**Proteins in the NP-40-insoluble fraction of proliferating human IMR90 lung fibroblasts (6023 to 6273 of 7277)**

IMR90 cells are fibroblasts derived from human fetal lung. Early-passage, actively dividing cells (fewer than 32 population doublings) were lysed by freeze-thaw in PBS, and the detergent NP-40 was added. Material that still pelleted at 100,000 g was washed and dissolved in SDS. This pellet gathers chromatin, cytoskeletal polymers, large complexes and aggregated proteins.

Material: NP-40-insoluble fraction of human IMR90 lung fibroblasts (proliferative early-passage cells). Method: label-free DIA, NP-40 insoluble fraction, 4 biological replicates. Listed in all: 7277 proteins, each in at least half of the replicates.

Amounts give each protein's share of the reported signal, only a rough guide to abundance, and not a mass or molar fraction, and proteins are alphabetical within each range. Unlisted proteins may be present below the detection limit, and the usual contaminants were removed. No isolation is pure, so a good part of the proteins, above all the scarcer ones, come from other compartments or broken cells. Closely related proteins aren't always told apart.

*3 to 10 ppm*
symbol	protein name
A2ML1	Alpha-2-macroglobulin-like protein 1
ABHD17B	Alpha/beta hydrolase domain-containing protein 17B
ACSF3	Malonate--CoA ligase ACSF3, mitochondrial
ACVRL1	Activin receptor type-1-like
ADARB1	Double-stranded RNA-specific editase 1
ADIPOR1	Adiponectin receptor protein 1
ALDH5A1	Succinate-semialdehyde dehydrogenase, mitochondrial
ALG14	UDP-N-acetylglucosamine transferase subunit ALG14
AOX1	Aldehyde oxidase
ARL14EP	ARL14 effector protein
ARRB2	Beta-arrestin-2
ASAP3	Arf-GAP with SH3 domain, ANK repeat and PH domain-containing protein 3
ASH1L	Histone-lysine N-methyltransferase ASH1L
BCKDHB	2-oxoisovalerate dehydrogenase subunit beta, mitochondrial
BIRC2	Baculoviral IAP repeat-containing protein 2
BLTP1	Bridge-like lipid transfer protein family member 1
BRD3	Bromodomain-containing protein 3
BRIP1	Fanconi anemia group J protein
BSDC1	BSD domain-containing protein 1
C2CD2	C2 domain-containing protein 2
CADM1	Cell adhesion molecule 1
CAMKK2	Calcium/calmodulin-dependent protein kinase kinase 2
CAMSAP1	Calmodulin-regulated spectrin-associated protein 1
CAPN15	Calpain-15
CBX4	E3 SUMO-protein ligase CBX4
CCDC8	Coiled-coil domain containing 8
CD109	CD109 antigen
CDC42EP3	Cdc42 effector protein 3
CDC42EP4	Cdc42 effector protein 4
CDCA2	Cell division cycle-associated protein 2
CDK12	Cyclin-dependent kinase 12
CDKN2AIP	CDKN2A-interacting protein
CEP128	Centrosomal protein of 128 kDa
CEP164	Centrosomal protein of 164 kDa
CEP350	Centrosome-associated protein 350
CIAPIN1	Anamorsin
CIC	Protein capicua homolog
CISD1	CDGSH iron-sulfur domain-containing protein 1
CIZ1	Cip1-interacting zinc finger protein
CLEC16A	C-type lectin domain containing 16A
CLIP3	CAP-Gly domain-containing linker protein 3
CLNS1A	Methylosome subunit pICln
CNTROB	Centrobin
COASY	Bifunctional coenzyme A synthase
CPA4	Carboxypeptidase A4
CPT1C	Palmitoyl thioesterase CPT1C
CPTP	Ceramide-1-phosphate transfer protein
CRADD	Death domain-containing protein CRADD
CRYBG1	Beta/gamma crystallin domain-containing protein 1
CTAG2	Cancer/testis antigen 2
CTTNBP2	Cortactin-binding protein 2
CUTA	Protein CutA
CYB5D2	Neuferricin
CYP20A1	Cytochrome P450 20A1
DCBLD1	Discoidin, CUB and LCCL domain-containing protein 1
DENND10	DENN domain-containing protein 10
DLG4	Disks large homolog 4
DNAJC15	DnaJ homolog subfamily C member 15
DOCK9	Dedicator of cytokinesis protein 9
DTX2	Probable E3 ubiquitin-protein ligase DTX2
DUT	Deoxyuridine 5'-triphosphate nucleotidohydrolase, mitochondrial
E9PCH4	Rap guanine nucleotide exchange factor 6
EDRF1	Erythroid differentiation-related factor 1
EIF2AK3	Eukaryotic translation initiation factor 2-alpha kinase 3
EME1	Structure-specific endonuclease subunit EME1
EMSY	BRCA2-interacting transcriptional repressor EMSY
EXOSC7	Exosome complex component RRP42
EYA3	Protein phosphatase EYA3
FAM171A1	Protein FAM171A1
FAM234B	Protein FAM234B
FAM50A	Protein FAM50A
FBXO11	F-box only protein 11
FBXO44	F-box only protein 44
FCSK	L-fucose kinase
FER	Tyrosine-protein kinase Fer
FGD1	FYVE, RhoGEF and PH domain-containing protein 1
FKBP15	FK506-binding protein 15
FOXK2	Forkhead box protein K2
GCFC2	Intron Large complex component GCFC2
GDI1	Rab GDP dissociation inhibitor alpha
GEMIN6	Gem-associated protein 6
GINS3	DNA replication complex GINS protein PSF3
GMIP	GEM-interacting protein
GOLGA3	Golgin subfamily A member 3
GPATCH4	G patch domain-containing protein 4
GPCPD1	Glycerophosphocholine phosphodiesterase GPCPD1
GRK5	G protein-coupled receptor kinase 5
GSE1	Genetic suppressor element 1
GTPBP3	5-taurinomethyluridine-[tRNA] synthase subunit GTPB3, mitochondrial
GUCD1	Protein GUCD1
HAUS7	HAUS augmin-like complex subunit 7
HDAC8	Histone deacetylase 8
IFT122	Intraflagellar transport protein 122 homolog
IFT172	Intraflagellar transport protein 172 homolog
IFT56	Intraflagellar transport protein 56
IFT57	Intraflagellar transport protein 57 homolog
IFT74	Intraflagellar transport protein 74 homolog
IFT80	Intraflagellar transport protein 80 homolog
IFT88	Intraflagellar transport protein 88 homolog
ING3	Inhibitor of growth protein 3
IP6K1	Inositol hexakisphosphate kinase 1
IQSEC2	IQ motif and SEC7 domain-containing protein 2
JADE1	Protein Jade-1
KAT8	Histone acetyltransferase KAT8
KATNB1	Katanin p80 WD40 repeat-containing subunit B1
KDM2B	Lysine-specific demethylase 2B
KIAA1217	Sickle tail protein homolog
KLHL18	Kelch-like protein 18
KLHL8	Kelch-like protein 8
KMT2C	Histone-lysine N-methyltransferase 2C
LAGE3	EKC/KEOPS complex subunit LAGE3
LETMD1	LETM1 domain-containing protein 1
LIN9	Protein lin-9 homolog
MAGI1	Membrane-associated guanylate kinase, WW and PDZ domain-containing protein 1
MAN1C1	Mannosyl-oligosaccharide 1,2-alpha-mannosidase IC
MAN2C1	Alpha-mannosidase 2C1
MANBA	Beta-mannosidase
MAPK14	Mitogen-activated protein kinase 14
MCM10	Protein MCM10 homolog
MED8	Mediator of RNA polymerase II transcription subunit 8
MGRN1	E3 ubiquitin-protein ligase MGRN1
MINDY3	Ubiquitin carboxyl-terminal hydrolase MINDY-3
MINK1	Misshapen-like kinase 1
MLPH	Melanophilin
MRTFB	Myocardin-related transcription factor B
MSRA	Mitochondrial peptide methionine sulfoxide reductase
MTERF3	Transcription termination factor 3, mitochondrial
MUS81	Structure-specific endonuclease subunit MUS81
MVB12A	Multivesicular body subunit 12A
NAF1	H/ACA ribonucleoprotein complex non-core subunit NAF1
NEK4	Serine/threonine-protein kinase Nek4
NELFE	Negative elongation factor E
NFU1	NFU1 iron-sulfur cluster scaffold homolog, mitochondrial
NRDE2	Nuclear exosome regulator NRDE2
NSL1	Kinetochore-associated protein NSL1 homolog
OBI1	ORC ubiquitin ligase 1
PAK1	Serine/threonine-protein kinase PAK 1
PARP10	Protein mono-ADP-ribosyltransferase PARP10
PAXIP1	PAX-interacting protein 1
PCIF1	mRNA (2'-O-methyladenosine-N(6)-)-methyltransferase
PCNX3	Pecanex-like protein 3
PDCL3	Phosducin-like protein 3
PDE8A	High affinity cAMP-specific and IBMX-insensitive 3',5'-cyclic phosphodiesterase 8A
PDSS2	All trans-polyprenyl-diphosphate synthase PDSS2
PECR	Peroxisomal trans-2-enoyl-CoA reductase
PHF19	PHD finger protein 19
PHF20L1	PHD finger protein 20-like protein 1
PHKA1	Phosphorylase b kinase regulatory subunit alpha, skeletal muscle isoform
PIGB	GPI alpha-1,2-mannosyltransferase 3
PIGN	GPI ethanolamine phosphate transferase 1
PIK3CB	Phosphatidylinositol 4,5-bisphosphate 3-kinase catalytic subunit beta isoform
PITPNB	Phosphatidylinositol transfer protein beta isoform
PLEKHA1	Pleckstrin homology domain-containing family A member 1
PLEKHA8	Pleckstrin homology domain-containing family A member 8
PLEKHG2	Pleckstrin homology domain-containing family G member 2
PLEKHG5	Pleckstrin homology domain-containing family G member 5
POGLUT1	Protein O-glucosyltransferase 1
PPIP5K2	Inositol hexakisphosphate and diphosphoinositol-pentakisphosphate kinase
PPP4R2	Serine/threonine-protein phosphatase 4 regulatory subunit 2
PRAG1	Inactive tyrosine-protein kinase PRAG1
PROS1	Vitamin K-dependent protein S
PRR12	Proline-rich protein 12
PRR14	Proline-rich protein 14
PRRC1	Protein PRRC1
PSEN1	Presenilin-1
PTPRM	Receptor-type tyrosine-protein phosphatase mu
RAI1	Retinoic acid-induced protein 1
RALGAPA1	Ral GTPase activating protein catalytic subunit alpha 1
RBL2	Retinoblastoma-like protein 2
RBX1	E3 ubiquitin-protein ligase RBX1
RECQL5	ATP-dependent DNA helicase Q5
RFX1	MHC class II regulatory factor RFX1
RGS3	Regulator of G-protein signaling 3
RIN2	Ras and Rab interactor 2
RIOK3	Serine/threonine-protein kinase RIO3
RNF19A	E3 ubiquitin-protein ligase RNF19A
RNF5	E3 ubiquitin-protein ligase RNF5
RNFT1	E3 ubiquitin-protein ligase RNFT1
ROGDI	Protein rogdi homolog
RPAP2	Putative RNA polymerase II subunit B1 CTD phosphatase RPAP2
RSAD1	Radical S-adenosyl methionine domain-containing protein 1, mitochondrial
RSRC2	Arginine/serine-rich coiled-coil protein 2
RUFY2	RUN and FYVE domain-containing protein 2
RUSC2	AP-4 complex accessory subunit RUSC2
SAT2	Thialysine N-epsilon-acetyltransferase
SCAI	Protein SCAI
SCRN3	Secernin-3
SCYL3	Protein-associating with the carboxyl-terminal domain of ezrin
SECISBP2L	Selenocysteine insertion sequence-binding protein 2-like
SEMA3F	Semaphorin-3F
SERAC1	Protein SERAC1
SGCB	Beta-sarcoglycan
SH2B1	SH2B adapter protein 1
SHKBP1	SH3KBP1-binding protein 1
SIPA1L2	Signal-induced proliferation-associated 1-like protein 2
SIPA1L3	Signal-induced proliferation-associated 1-like protein 3
SLC26A11	Sodium-independent sulfate anion transporter
SLC29A1	Equilibrative nucleoside transporter 1
SLC39A10	Zinc transporter ZIP10
SLC7A14	Solute carrier family 7 member 14
SMIM11	Small integral membrane protein 11
SNX5	Sorting nexin-5
SPRY2	Protein sprouty homolog 2
SULF1	Extracellular sulfatase Sulf-1
SUMF1	Formylglycine-generating enzyme
SUPT20H	Transcription factor SPT20 homolog
SYNJ1	Synaptojanin-1
SYNRG	Synergin gamma
TACC1	Transforming acidic coiled-coil-containing protein 1
TAOK1	Serine/threonine-protein kinase TAO1
TBC1D4	TBC1 domain family member 4
TCF3	Transcription factor E2-alpha
TECPR1	Tectonin beta-propeller repeat-containing protein 1
TENT4B	Terminal nucleotidyltransferase 4B
TERF2IP	Telomeric repeat-binding factor 2-interacting protein 1
THOC7	THO complex subunit 7
TMEM126B	Complex I assembly factor TMEM126B, mitochondrial
TMEM260	Protein O-mannosyl-transferase TMEM260
TMEM94	Transmembrane protein 94
TMTC1	Protein O-mannosyl-transferase TMTC1
TOX4	TOX high mobility group box family member 4
TRIM62	E3 ubiquitin-protein ligase TRIM62
TRIP10	Cdc42-interacting protein 4
TRPT1	tRNA 2'-phosphotransferase 1
TRUB2	Pseudouridylate synthase TRUB2, mitochondrial
TTF1	Transcription termination factor 1
TUBGCP5	Gamma-tubulin complex component 5
TUT1	Speckle targeted PIP5K1A-regulated poly(A) polymerase
UBAP2	Ubiquitin-associated protein 2
UNC13B	Unc-13 homolog B
UPF3A	Regulator of nonsense transcripts 3A
VASN	Vasorin
VCAN	Versican core protein
VPS37C	Vacuolar protein sorting-associated protein 37C
VWA1	von Willebrand factor A domain-containing protein 1
WARS2	Tryptophan--tRNA ligase, mitochondrial
WDR20	WD repeat-containing protein 20
WDR89	WD repeat-containing protein 89
WRAP53	Telomerase Cajal body protein 1
WRAP73	WD repeat-containing protein WRAP73
YEATS2	YEATS domain-containing protein 2
YRDC	Threonylcarbamoyl-AMP synthase
ZCCHC14	Zinc finger CCHC-type containing 14
ZDHHC7	Palmitoyltransferase ZDHHC7
ZEB1	Zinc finger E-box-binding homeobox 1
ZMYND11	Zinc finger MYND domain-containing protein 11
ZNF207	BUB3-interacting and GLEBS motif-containing protein ZNF207
ZNF316	Zinc finger protein 316
ZNF516	Zinc finger protein 516
ZNF518B	Zinc finger protein 518B
ZNF655	Zinc finger protein 655